Title: 9-Nitrooleic acid

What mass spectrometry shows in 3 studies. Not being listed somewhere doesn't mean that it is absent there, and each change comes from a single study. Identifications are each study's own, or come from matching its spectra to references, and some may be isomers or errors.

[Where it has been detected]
blood plasma (Homo sapiens) | 1 study
liver (Mus musculus) | 1 study
adipose tissue (Ovis aries) | 1 study
carotid artery (Ovis aries) | 1 study
pulmonary artery (Ovis aries) | 1 study
uterine artery (Ovis aries) | 1 study